Title: Whole-cell proteome of mouse B16-F10 melanoma cells (1 to 295 of 7378)

B16-F10 is a mouse melanoma cell line from the C57BL/6 strain, widely used for tumour studies in immunocompetent mice. Parental cells and CRISPR-made knockout clones lacking PBRM1 were lysed whole and pooled here. PBRM1 is the subunit that defines the PBAF form of the SWI/SNF chromatin-remodelling complex and is a tumour suppressor often lost in kidney cancer.

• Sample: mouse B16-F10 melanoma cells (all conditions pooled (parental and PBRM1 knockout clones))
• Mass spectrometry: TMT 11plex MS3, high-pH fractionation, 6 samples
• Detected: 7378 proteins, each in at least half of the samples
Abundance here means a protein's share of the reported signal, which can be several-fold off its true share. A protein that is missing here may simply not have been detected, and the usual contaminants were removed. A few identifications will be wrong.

{"rank": 1, "gene_name": "Plec", "share (%)": 0.49}
{"rank": 2, "gene_name": "Dync1h1", "share (%)": 0.43}
{"rank": 3, "gene_name": "Hspd1", "share (%)": 0.33}
{"rank": 4, "gene_name": "Myh9", "share (%)": 0.3}
{"rank": 5, "gene_name": "Vim", "share (%)": 0.29}
{"rank": 6, "gene_name": "Flna", "share (%)": 0.28}
{"rank": 7, "gene_name": "Tln1", "share (%)": 0.26}
{"rank": 8, "gene_name": "Hspa8", "share (%)": 0.26}
{"rank": 9, "gene_name": "Pkm", "share (%)": 0.26}
{"rank": 10, "gene_name": "Fasn", "share (%)": 0.25}
{"rank": 11, "gene_name": "Eef1a1", "share (%)": 0.23}
{"rank": 12, "gene_name": "Ncl", "share (%)": 0.23}
{"rank": 13, "gene_name": "Syne2", "share (%)": 0.23}
{"rank": 14, "gene_name": "Gapdh", "share (%)": 0.23}
{"rank": 15, "gene_name": "Eef2", "share (%)": 0.22}
{"rank": 16, "gene_name": "Rrbp1", "share (%)": 0.22}
{"rank": 17, "gene_name": "Cltc", "share (%)": 0.21}
{"rank": 18, "gene_name": "Sptan1", "share (%)": 0.2}
{"rank": 19, "gene_name": "Ugp2", "share (%)": 0.2}
{"rank": 20, "gene_name": "Dst", "share (%)": 0.19}
{"rank": 21, "gene_name": "Hsp90b1", "share (%)": 0.19}
{"rank": 22, "gene_name": "Eno1", "share (%)": 0.19}
{"rank": 23, "gene_name": "P4hb", "share (%)": 0.17}
{"rank": 24, "gene_name": "Hspa5", "share (%)": 0.17}
{"rank": 25, "gene_name": "Hsp90ab1", "share (%)": 0.17}
{"rank": 26, "gene_name": "Hsp90aa1", "share (%)": 0.17}
{"rank": 27, "gene_name": "Vcp", "share (%)": 0.17}
{"rank": 28, "gene_name": "Mki67", "share (%)": 0.17}
{"rank": 29, "gene_name": "Actn4", "share (%)": 0.16}
{"rank": 30, "gene_name": "Ddx21", "share (%)": 0.16}
{"rank": 31, "gene_name": "Lmna", "share (%)": 0.16}
{"rank": 32, "gene_name": "Sptbn1", "share (%)": 0.16}
{"rank": 33, "gene_name": "Prpf8", "share (%)": 0.16}
{"rank": 34, "gene_name": "Tpr", "share (%)": 0.16}
{"rank": 35, "gene_name": "Eprs1", "share (%)": 0.16}
{"rank": 36, "gene_name": "Hnrnpu", "share (%)": 0.15}
{"rank": 37, "gene_name": "Hspa4", "share (%)": 0.15}
{"rank": 38, "gene_name": "Lgals1", "share (%)": 0.15}
{"rank": 39, "gene_name": "Serpinh1", "share (%)": 0.15}
{"rank": 40, "gene_name": "Uba1", "share (%)": 0.15}
{"rank": 41, "gene_name": "Cad", "share (%)": 0.15}
{"rank": 42, "gene_name": "Macf1", "share (%)": 0.14}
{"rank": 43, "gene_name": "Calr", "share (%)": 0.14}
{"rank": 44, "gene_name": "Rpl7", "share (%)": 0.14}
{"rank": 45, "gene_name": "Gcn1", "share (%)": 0.14}
{"rank": 46, "gene_name": "Cct8", "share (%)": 0.14}
{"rank": 47, "gene_name": "Atp2a2", "share (%)": 0.14}
{"rank": 48, "gene_name": "Pgk1", "share (%)": 0.14}
{"rank": 49, "gene_name": "Snrnp200", "share (%)": 0.13}
{"rank": 50, "gene_name": "Vars1", "share (%)": 0.13}
{"rank": 51, "gene_name": "Hdlbp", "share (%)": 0.13}
{"rank": 52, "gene_name": "Stip1", "share (%)": 0.13}
{"rank": 53, "gene_name": "Iqgap1", "share (%)": 0.13}
{"rank": 54, "gene_name": "Copa", "share (%)": 0.13}
{"rank": 55, "gene_name": "Cct3", "share (%)": 0.13}
{"rank": 56, "gene_name": "Pdia4", "share (%)": 0.12}
{"rank": 57, "gene_name": "Ppia", "share (%)": 0.12}
{"rank": 58, "gene_name": "Myof", "share (%)": 0.12}
{"rank": 59, "gene_name": "Hspa9", "share (%)": 0.12}
{"rank": 60, "gene_name": "Mybbp1a", "share (%)": 0.12}
{"rank": 61, "gene_name": "Eef1g", "share (%)": 0.12}
{"rank": 62, "gene_name": "Eif3a", "share (%)": 0.12}
{"rank": 63, "gene_name": "Cct5", "share (%)": 0.12}
{"rank": 64, "gene_name": "Ranbp2", "share (%)": 0.12}
{"rank": 65, "gene_name": "Fkbp4", "share (%)": 0.12}
{"rank": 66, "gene_name": "Cct7", "share (%)": 0.12}
{"rank": 67, "gene_name": "Rps3a", "share (%)": 0.12}
{"rank": 68, "gene_name": "Tpp2", "share (%)": 0.12}
{"rank": 69, "gene_name": "Rps2", "share (%)": 0.11}
{"rank": 70, "gene_name": "Atp5f1a", "share (%)": 0.11}
{"rank": 71, "gene_name": "Canx", "share (%)": 0.11}
{"rank": 72, "gene_name": "Ckap5", "share (%)": 0.11}
{"rank": 73, "gene_name": "Atp1a1", "share (%)": 0.11}
{"rank": 74, "gene_name": "Map4", "share (%)": 0.11}
{"rank": 75, "gene_name": "Cct4", "share (%)": 0.11}
{"rank": 76, "gene_name": "Ktn1", "share (%)": 0.11}
{"rank": 77, "gene_name": "Ipo5", "share (%)": 0.11}
{"rank": 78, "gene_name": "Vcl", "share (%)": 0.11}
{"rank": 79, "gene_name": "Mthfd1", "share (%)": 0.11}
{"rank": 80, "gene_name": "Npm1", "share (%)": 0.11}
{"rank": 81, "gene_name": "Pabpc1", "share (%)": 0.11}
{"rank": 82, "gene_name": "Mthfd1l", "share (%)": 0.1}
{"rank": 83, "gene_name": "Dnmt1", "share (%)": 0.1}
{"rank": 84, "gene_name": "Immt", "share (%)": 0.1}
{"rank": 85, "gene_name": "Numa1", "share (%)": 0.1}
{"rank": 86, "gene_name": "Ldha", "share (%)": 0.1}
{"rank": 87, "gene_name": "Actb", "share (%)": 0.1}
{"rank": 88, "gene_name": "Phgdh", "share (%)": 0.1}
{"rank": 89, "gene_name": "Ubr4", "share (%)": 0.1}
{"rank": 90, "gene_name": "Rps10", "share (%)": 0.1}
{"rank": 91, "gene_name": "Hsph1", "share (%)": 0.1}
{"rank": 92, "gene_name": "Smc2", "share (%)": 0.1}
{"rank": 93, "gene_name": "Flnb", "share (%)": 0.1}
{"rank": 94, "gene_name": "Kif5b", "share (%)": 0.1}
{"rank": 95, "gene_name": "Acly", "share (%)": 0.1}
{"rank": 96, "gene_name": "Tln2", "share (%)": 0.1}
{"rank": 97, "gene_name": "Aldoa", "share (%)": 0.1}
{"rank": 98, "gene_name": "Tcp1", "share (%)": 0.099}
{"rank": 99, "gene_name": "Rrp12", "share (%)": 0.099}
{"rank": 100, "gene_name": "Rps3", "share (%)": 0.099}
{"rank": 101, "gene_name": "Rpl3", "share (%)": 0.098}
{"rank": 102, "gene_name": "Eif4g1", "share (%)": 0.098}
{"rank": 103, "gene_name": "Pdia3", "share (%)": 0.097}
{"rank": 104, "gene_name": "Usp9x", "share (%)": 0.097}
{"rank": 105, "gene_name": "Eif3b", "share (%)": 0.097}
{"rank": 106, "gene_name": "Iars1", "share (%)": 0.096}
{"rank": 107, "gene_name": "Top2a", "share (%)": 0.096}
{"rank": 108, "gene_name": "Pdcd6ip", "share (%)": 0.095}
{"rank": 109, "gene_name": "Sf3b1", "share (%)": 0.095}
{"rank": 110, "gene_name": "Aco2", "share (%)": 0.094}
{"rank": 111, "gene_name": "Rpl4", "share (%)": 0.094}
{"rank": 112, "gene_name": "Psmd1", "share (%)": 0.094}
{"rank": 113, "gene_name": "Rpl17", "share (%)": 0.094}
{"rank": 114, "gene_name": "Copb1", "share (%)": 0.094}
{"rank": 115, "gene_name": "Lars1", "share (%)": 0.094}
{"rank": 116, "gene_name": "Eif5b", "share (%)": 0.093}
{"rank": 117, "gene_name": "Serbp1", "share (%)": 0.093}
{"rank": 118, "gene_name": "Smc1a", "share (%)": 0.093}
{"rank": 119, "gene_name": "Snd1", "share (%)": 0.093}
{"rank": 120, "gene_name": "Gart", "share (%)": 0.093}
{"rank": 121, "gene_name": "Psmd2", "share (%)": 0.092}
{"rank": 122, "gene_name": "Rack1", "share (%)": 0.09}
{"rank": 123, "gene_name": "Ppid", "share (%)": 0.09}
{"rank": 124, "gene_name": "Wdr1", "share (%)": 0.089}
{"rank": 125, "gene_name": "Ywhae", "share (%)": 0.089}
{"rank": 126, "gene_name": "Smc3", "share (%)": 0.089}
{"rank": 127, "gene_name": "Cse1l", "share (%)": 0.089}
{"rank": 128, "gene_name": "Upf1", "share (%)": 0.089}
{"rank": 129, "gene_name": "Rpn1", "share (%)": 0.089}
{"rank": 130, "gene_name": "Iap", "share (%)": 0.088}
{"rank": 131, "gene_name": "H4c1", "share (%)": 0.088}
{"rank": 132, "gene_name": "Hnrnpm", "share (%)": 0.088}
{"rank": 133, "gene_name": "Syne1", "share (%)": 0.087}
{"rank": 134, "gene_name": "Cap1", "share (%)": 0.087}
{"rank": 135, "gene_name": "Rplp0", "share (%)": 0.087}
{"rank": 136, "gene_name": "Gars1", "share (%)": 0.086}
{"rank": 137, "gene_name": "Rars1", "share (%)": 0.086}
{"rank": 138, "gene_name": "Dhx9", "share (%)": 0.086}
{"rank": 139, "gene_name": "Ddx1", "share (%)": 0.086}
{"rank": 140, "gene_name": "Prdx1", "share (%)": 0.085}
{"rank": 141, "gene_name": "Uggt1", "share (%)": 0.085}
{"rank": 142, "gene_name": "Tpi1", "share (%)": 0.085}
{"rank": 143, "gene_name": "Aldh1l2", "share (%)": 0.085}
{"rank": 144, "gene_name": "Mcm6", "share (%)": 0.085}
{"rank": 145, "gene_name": "Hnrnpk", "share (%)": 0.085}
{"rank": 146, "gene_name": "Cand1", "share (%)": 0.084}
{"rank": 147, "gene_name": "Rpl23a", "share (%)": 0.084}
{"rank": 148, "gene_name": "Pa2g4", "share (%)": 0.084}
{"rank": 149, "gene_name": "Parp1", "share (%)": 0.083}
{"rank": 150, "gene_name": "Ywhaz", "share (%)": 0.083}
{"rank": 151, "gene_name": "Syncrip", "share (%)": 0.082}
{"rank": 152, "gene_name": "Cfl1", "share (%)": 0.082}
{"rank": 153, "gene_name": "Tkt", "share (%)": 0.082}
{"rank": 154, "gene_name": "Prrc2c", "share (%)": 0.082}
{"rank": 155, "gene_name": "Chd4", "share (%)": 0.082}
{"rank": 156, "gene_name": "Mdh2", "share (%)": 0.081}
{"rank": 157, "gene_name": "Anxa6", "share (%)": 0.081}
{"rank": 158, "gene_name": "Aars1", "share (%)": 0.081}
{"rank": 159, "gene_name": "Psmc5", "share (%)": 0.08}
{"rank": 160, "gene_name": "Nes", "share (%)": 0.08}
{"rank": 161, "gene_name": "Hmgb1", "share (%)": 0.08}
{"rank": 162, "gene_name": "Dars1", "share (%)": 0.079}
{"rank": 163, "gene_name": "Cct2", "share (%)": 0.079}
{"rank": 164, "gene_name": "Sf3b3", "share (%)": 0.079}
{"rank": 165, "gene_name": "Rock2", "share (%)": 0.079}
{"rank": 166, "gene_name": "Trim28", "share (%)": 0.079}
{"rank": 167, "gene_name": "Ecpas", "share (%)": 0.079}
{"rank": 168, "gene_name": "Gtf2i", "share (%)": 0.078}
{"rank": 169, "gene_name": "Khsrp", "share (%)": 0.078}
{"rank": 170, "gene_name": "Lrpprc", "share (%)": 0.078}
{"rank": 171, "gene_name": "Rpl7a", "share (%)": 0.078}
{"rank": 172, "gene_name": "Prmt1", "share (%)": 0.078}
{"rank": 173, "gene_name": "Pgd", "share (%)": 0.077}
{"rank": 174, "gene_name": "Mcm2", "share (%)": 0.077}
{"rank": 175, "gene_name": "Vdac1", "share (%)": 0.077}
{"rank": 176, "gene_name": "Ahcy", "share (%)": 0.077}
{"rank": 177, "gene_name": "Rangap1", "share (%)": 0.076}
{"rank": 178, "gene_name": "Ddb1", "share (%)": 0.076}
{"rank": 179, "gene_name": "Hspe1", "share (%)": 0.076}
{"rank": 180, "gene_name": "Tfrc", "share (%)": 0.075}
{"rank": 181, "gene_name": "Pdcd11", "share (%)": 0.075}
{"rank": 182, "gene_name": "Smc4", "share (%)": 0.075}
{"rank": 183, "gene_name": "Smchd1", "share (%)": 0.075}
{"rank": 184, "gene_name": "Nup93", "share (%)": 0.075}
{"rank": 185, "gene_name": "Lmnb1", "share (%)": 0.075}
{"rank": 186, "gene_name": "Ssb", "share (%)": 0.075}
{"rank": 187, "gene_name": "Clip1", "share (%)": 0.075}
{"rank": 188, "gene_name": "Ddx5", "share (%)": 0.075}
{"rank": 189, "gene_name": "Atp5f1b", "share (%)": 0.074}
{"rank": 190, "gene_name": "Smarca5", "share (%)": 0.074}
{"rank": 191, "gene_name": "Eif3c", "share (%)": 0.074}
{"rank": 192, "gene_name": "Rps4x", "share (%)": 0.073}
{"rank": 193, "gene_name": "Epb41l2", "share (%)": 0.073}
{"rank": 194, "gene_name": "Prep", "share (%)": 0.072}
{"rank": 195, "gene_name": "Inppl1", "share (%)": 0.072}
{"rank": 196, "gene_name": "Larp1", "share (%)": 0.072}
{"rank": 197, "gene_name": "Anxa5", "share (%)": 0.072}
{"rank": 198, "gene_name": "Ipo7", "share (%)": 0.071}
{"rank": 199, "gene_name": "Hnrnpc", "share (%)": 0.071}
{"rank": 200, "gene_name": "Rcc2", "share (%)": 0.071}
{"rank": 201, "gene_name": "Psmd3", "share (%)": 0.071}
{"rank": 202, "gene_name": "Tufm", "share (%)": 0.071}
{"rank": 203, "gene_name": "Ap3b1", "share (%)": 0.07}
{"rank": 204, "gene_name": "Pfn1", "share (%)": 0.07}
{"rank": 205, "gene_name": "Copb2", "share (%)": 0.07}
{"rank": 206, "gene_name": "Xpo1", "share (%)": 0.07}
{"rank": 207, "gene_name": "Kpnb1", "share (%)": 0.069}
{"rank": 208, "gene_name": "Nono", "share (%)": 0.069}
{"rank": 209, "gene_name": "Cnot1", "share (%)": 0.069}
{"rank": 210, "gene_name": "Hnrnpl", "share (%)": 0.069}
{"rank": 211, "gene_name": "Anxa2", "share (%)": 0.069}
{"rank": 212, "gene_name": "Acaca", "share (%)": 0.068}
{"rank": 213, "gene_name": "Mcm3", "share (%)": 0.068}
{"rank": 214, "gene_name": "Eftud2", "share (%)": 0.068}
{"rank": 215, "gene_name": "Nolc1", "share (%)": 0.068}
{"rank": 216, "gene_name": "Gemin5", "share (%)": 0.067}
{"rank": 217, "gene_name": "Rab7a", "share (%)": 0.067}
{"rank": 218, "gene_name": "Mcm4", "share (%)": 0.067}
{"rank": 219, "gene_name": "Ncapd2", "share (%)": 0.067}
{"rank": 220, "gene_name": "Baz1b", "share (%)": 0.067}
{"rank": 221, "gene_name": "Nsun2", "share (%)": 0.067}
{"rank": 222, "gene_name": "Mcm5", "share (%)": 0.067}
{"rank": 223, "gene_name": "Atic", "share (%)": 0.066}
{"rank": 224, "gene_name": "Hnrnpa2b1", "share (%)": 0.066}
{"rank": 225, "gene_name": "Srrm2", "share (%)": 0.066}
{"rank": 226, "gene_name": "Akr1b1", "share (%)": 0.066}
{"rank": 227, "gene_name": "G6pdx", "share (%)": 0.066}
{"rank": 228, "gene_name": "Rtn4", "share (%)": 0.066}
{"rank": 229, "gene_name": "Eif4g2", "share (%)": 0.066}
{"rank": 230, "gene_name": "Dock7", "share (%)": 0.065}
{"rank": 231, "gene_name": "Anxa1", "share (%)": 0.065}
{"rank": 232, "gene_name": "Psmc2", "share (%)": 0.065}
{"rank": 233, "gene_name": "Csde1", "share (%)": 0.065}
{"rank": 234, "gene_name": "Ckb", "share (%)": 0.064}
{"rank": 235, "gene_name": "Cars1", "share (%)": 0.064}
{"rank": 236, "gene_name": "Ran", "share (%)": 0.064}
{"rank": 237, "gene_name": "Eif2s2", "share (%)": 0.064}
{"rank": 238, "gene_name": "Dhx15", "share (%)": 0.064}
{"rank": 239, "gene_name": "Myo5a", "share (%)": 0.064}
{"rank": 240, "gene_name": "Psat1", "share (%)": 0.064}
{"rank": 241, "gene_name": "Dis3", "share (%)": 0.064}
{"rank": 242, "gene_name": "Gmps", "share (%)": 0.064}
{"rank": 243, "gene_name": "Ugdh", "share (%)": 0.063}
{"rank": 244, "gene_name": "Etf1", "share (%)": 0.063}
{"rank": 245, "gene_name": "Tomm70", "share (%)": 0.063}
{"rank": 246, "gene_name": "Birc6", "share (%)": 0.063}
{"rank": 247, "gene_name": "Nop56", "share (%)": 0.063}
{"rank": 248, "gene_name": "Rpl13", "share (%)": 0.063}
{"rank": 249, "gene_name": "Cul1", "share (%)": 0.063}
{"rank": 250, "gene_name": "Hadha", "share (%)": 0.063}
{"rank": 251, "gene_name": "Rrm1", "share (%)": 0.063}
{"rank": 252, "gene_name": "Abce1", "share (%)": 0.063}
{"rank": 253, "gene_name": "Nnt", "share (%)": 0.063}
{"rank": 254, "gene_name": "Myo1c", "share (%)": 0.063}
{"rank": 255, "gene_name": "Dnaja2", "share (%)": 0.062}
{"rank": 256, "gene_name": "Nme2", "share (%)": 0.062}
{"rank": 257, "gene_name": "Rad50", "share (%)": 0.062}
{"rank": 258, "gene_name": "Rtcb", "share (%)": 0.062}
{"rank": 259, "gene_name": "Ddx46", "share (%)": 0.062}
{"rank": 260, "gene_name": "Ckap4", "share (%)": 0.062}
{"rank": 261, "gene_name": "Mdh1", "share (%)": 0.062}
{"rank": 262, "gene_name": "Tcof1", "share (%)": 0.062}
{"rank": 263, "gene_name": "Lig1", "share (%)": 0.062}
{"rank": 264, "gene_name": "G3bp1", "share (%)": 0.062}
{"rank": 265, "gene_name": "Sec31a", "share (%)": 0.062}
{"rank": 266, "gene_name": "Rplp2", "share (%)": 0.062}
{"rank": 267, "gene_name": "Nedd4", "share (%)": 0.061}
{"rank": 268, "gene_name": "Rpl23", "share (%)": 0.061}
{"rank": 269, "gene_name": "Tars1", "share (%)": 0.061}
{"rank": 270, "gene_name": "Septin7", "share (%)": 0.061}
{"rank": 271, "gene_name": "Top1", "share (%)": 0.061}
{"rank": 272, "gene_name": "Cct6a", "share (%)": 0.061}
{"rank": 273, "gene_name": "Polr1a", "share (%)": 0.061}
{"rank": 274, "gene_name": "Polr2a", "share (%)": 0.06}
{"rank": 275, "gene_name": "Ide", "share (%)": 0.06}
{"rank": 276, "gene_name": "Srsf1", "share (%)": 0.06}
{"rank": 277, "gene_name": "Abcf2", "share (%)": 0.06}
{"rank": 278, "gene_name": "Rpl11", "share (%)": 0.06}
{"rank": 279, "gene_name": "Nup98", "share (%)": 0.06}
{"rank": 280, "gene_name": "Elp1", "share (%)": 0.06}
{"rank": 281, "gene_name": "Kars1", "share (%)": 0.06}
{"rank": 282, "gene_name": "Cdc42bpb", "share (%)": 0.06}
{"rank": 283, "gene_name": "Psmc3", "share (%)": 0.06}
{"rank": 284, "gene_name": "Atrx", "share (%)": 0.059}
{"rank": 285, "gene_name": "Rpl6", "share (%)": 0.059}
{"rank": 286, "gene_name": "Rps13", "share (%)": 0.059}
{"rank": 287, "gene_name": "Impdh2", "share (%)": 0.059}
{"rank": 288, "gene_name": "Strap", "share (%)": 0.059}
{"rank": 289, "gene_name": "Slc25a5", "share (%)": 0.059}
{"rank": 290, "gene_name": "Vps13c", "share (%)": 0.059}
{"rank": 291, "gene_name": "Hnrnpf", "share (%)": 0.059}
{"rank": 292, "gene_name": "Taldo1", "share (%)": 0.059}
{"rank": 293, "gene_name": "Rpl13a", "share (%)": 0.059}
{"rank": 294, "gene_name": "Msn", "share (%)": 0.059}
{"rank": 295, "gene_name": "Rpl5", "share (%)": 0.058}

Large cytoskeletal scaffolds such as plectin, filamin A, talin-1 and vimentin lead the list, together with cytoplasmic dynein, chaperones (HSP60, HSC70, HSP90, BiP) and glycolytic enzymes. High levels of Ki-67, nucleolin and the nucleolar helicase DDX21 fit a fast-dividing tumour line.